## Slain2 – SLAIN motif family, member 2 in Rattus norvegicus

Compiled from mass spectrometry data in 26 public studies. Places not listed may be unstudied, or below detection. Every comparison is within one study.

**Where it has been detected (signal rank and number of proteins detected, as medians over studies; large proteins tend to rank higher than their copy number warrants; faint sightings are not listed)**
• spermatocytes — no. 1600 of 4300 (1 study)
• primitive heart tube — no. 2000 of 7100 (1 study)
• spermatids — no. 1600 of 4200 (1 study)
• heart — no. 2000 of 6400 (3 studies, 770 to 3900)
• cardiomyocytes — no. 1800 of 4700 (2 studies, 1700 to 1800)
• trigeminal ganglion — no. 2100 of 4800 (1 study)
• submandibular gland — no. 2000 of 4700 (1 study)
• testis — no. 2400 of 5600 (1 study)
• glomerulus — no. 2600 of 6200 (1 study)
• heart primordium — no. 2800 of 7200 (1 study)
• left atrium — no. 2700 of 5600 (1 study)
• heart left ventricle — no. 2200 of 3900 (1 study)
• right atrium — no. 2800 of 5700 (1 study)
• kidney tubules — no. 2900 of 5900 (1 study)
• atrial cardiomyocytes — no. 2600 of 4400 (1 study)
• lung — no. 3500 of 7600 (2 studies, 2800 to 4200)
• right ventricle — no. 2900 of 5300 (1 study)
• Sertoli cells — no. 2700 of 4400 (1 study)
• left ventricle — no. 3000 of 5400 (1 study)
• spinal cord — no. 3500 of 7100 (1 study)
• cerebellum molecular layer — no. 3000 of 5100 (1 study)
• cerebellar white matter — no. 3100 of 4900 (1 study)
• bone marrow mesenchymal stromal cells — no. 3800 of 7300 (1 study)
• INS-1 cells — no. 3300 of 5000 (1 study)
• hippocampus — no. 5000 of 7700 (2 studies, 3900 to 6000)
• INS-1E cells — no. 6400 of 10000 (1 study)

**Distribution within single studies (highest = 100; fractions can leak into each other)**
• testis 100, lung 70, skeletal muscle 53, kidney 33

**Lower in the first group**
• angiotumoroids of primary rat breast tumor cells co-cultured with adipose-derived microvascular fragments in low-attachment culture vs spheroids of primary rat breast tumor cells grown in low-attachment culture | angiotumoroid (tumor cells plus microvascular fragments) vs tumor cell spheroid | 1.6x (n=4)
• neonatal rat ventricular myocytes in culture | Tbx18 transduction vs GFP transduction | 1.7x (n=5)

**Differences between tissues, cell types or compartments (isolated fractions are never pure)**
• Rattus norvegicus INS-1E cells | cytoplasm vs total lysate | 2.4x higher (n=3)
• Rattus norvegicus INS-1E cells | membrane fraction vs total lysate | 1.5x higher (n=3)
• Rattus norvegicus | testis vs kidney | 3.1x higher (n=4)

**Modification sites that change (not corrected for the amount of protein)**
• S392 phosphorylation (G3V6A2): differentiated rat L6 myotubes | hyperosmotic stress vs untreated | 4.7x higher (n=3)
• S48 phosphorylation (G3V6A2): differentiated rat L6 myotubes | DNP vs untreated | 2.6x lower (n=4)
• S55 phosphorylation (G3V6A2): differentiated rat L6 myotubes | DNP vs untreated | 2.8x lower (n=4)
• S55 phosphorylation (G3V6A2): differentiated rat L6 myotubes | aripiprazole vs untreated | 1.7x lower (n=4)
• S55 phosphorylation (G3V6A2): differentiated rat L6 myotubes | thapsigargin vs untreated | 3.3x lower (n=4)
• S59 phosphorylation (G3V6A2): differentiated rat L6 myotubes | DNP vs untreated | 4.4x lower (n=4)
• S59 phosphorylation (G3V6A2): differentiated rat L6 myotubes | aripiprazole vs untreated | 2x lower (n=4)
• S59 phosphorylation (G3V6A2): differentiated rat L6 myotubes | thapsigargin vs untreated | 4x lower (n=4)
• S63 phosphorylation (G3V6A2): kidney of Wistar rats | cyclosporine A (3 days) vs saline vehicle | 1.5x higher (n=4)
• S63 phosphorylation (G3V6A2): differentiated rat L6 myotubes | DNP vs untreated | 4.2x lower (n=4)
• S63 phosphorylation (G3V6A2): differentiated rat L6 myotubes | aripiprazole vs untreated | 1.7x lower (n=4)
• S63 phosphorylation (G3V6A2): differentiated rat L6 myotubes | thapsigargin vs untreated | 3.7x lower (n=4)
• S88 phosphorylation (G3V6A2): differentiated rat L6 myotubes | thapsigargin vs untreated | 2.8x higher (n=4)